**hibch, 3-hydroxyisobutyryl-CoA hydrolase, mitochondrial in Danio rerio**

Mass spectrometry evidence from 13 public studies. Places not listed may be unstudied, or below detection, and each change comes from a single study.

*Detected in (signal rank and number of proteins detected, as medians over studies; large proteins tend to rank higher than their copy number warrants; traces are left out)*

ventricle [no. 330 of 5000 (1 study)]
atrium [no. 420 of 5300 (1 study)]
retina [no. 350 of 1300 (1 study)]
heart [no. 380 of 1200 (1 study)]
brain [no. 320 of 800 (1 study)]
heart atrium [no. 360 of 830 (1 study)]
sperm [no. 920 of 4700 (1 study)]
liver [no. 1100 of 5200 (1 study)]
larval trunk [no. 1800 of 5700 (1 study)]
larva [no. 1800 of 6000 (1 study)]
eye [no. 1500 of 2700 (1 study)]
embryo [no. 2700 of 7700 (1 study)]
PAC2 cells [no. 3800 of 6400 (1 study)]

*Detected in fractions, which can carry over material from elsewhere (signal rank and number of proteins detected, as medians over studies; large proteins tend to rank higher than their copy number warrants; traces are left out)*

skeletal muscle, mitochondria [no. 220 of 1100 (1 study)]